Rattus norvegicus Ssna1, SS nuclear autoantigen 1

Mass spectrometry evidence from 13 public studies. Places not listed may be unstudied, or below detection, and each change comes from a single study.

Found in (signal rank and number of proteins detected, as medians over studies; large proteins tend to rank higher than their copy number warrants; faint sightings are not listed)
  spermatids; no. 540 of 4200 (1 study)
  spermatocytes; no. 590 of 4300 (1 study)
  testis; no. 740 of 4400 (2 studies, 590 to 880)
  PC12 cells; no. 1300 of 3900 (1 study)
  INS-1 cells; no. 2000 of 4600 (1 study)
  liver; no. 2100 of 3700 (5 studies, 660 to 2600)
  Sertoli cells; no. 2600 of 4400 (1 study)
  neurointermediate lobe of pituitary; no. 4800 of 7000 (1 study)

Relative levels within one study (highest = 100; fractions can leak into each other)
  testis 100, kidney 3, lung 2

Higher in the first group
  rat RCS chondrosarcoma cells; Torin1 vs untreated, wild type: 1.6x (n=4)

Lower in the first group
  rat RCS chondrosarcoma cells; Torin1 vs untreated, Fam134a/b/c triple knockout: 2x (n=4)
  rat RCS chondrosarcoma cells; Torin1 vs untreated, Tex264 knockout: 1.6x (n=4)

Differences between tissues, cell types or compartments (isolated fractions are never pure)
  Rattus norvegicus INS-1E cells; cytoplasm vs total lysate: 2.5x higher (n=3)
  Rattus norvegicus; testis vs kidney: 41x higher (n=4)
  Rattus norvegicus; testis vs liver: 3.6x higher (n=3)